## Arabidopsis thaliana Pentatricopeptide repeat-containing protein At5g12100, mitochondrial (At5g12100)

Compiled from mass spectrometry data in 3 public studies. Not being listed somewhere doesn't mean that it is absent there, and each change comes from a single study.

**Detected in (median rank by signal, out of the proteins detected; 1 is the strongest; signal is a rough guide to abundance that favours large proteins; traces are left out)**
  cell suspension culture [#1800 of 4800 (1 study)]

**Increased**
  8-day-old dark-grown seedlings of Arabidopsis thaliana | lon1-1 mutant vs wild type Col-0 | 2.7-fold (n=3)

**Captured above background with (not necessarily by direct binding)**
  anti-HA pull-downs from mitochondria purified from Arabidopsis thaliana | mtIF3-HA pull-down vs wild-type control pull-down | quantified only in mtIF3-HA (n=2)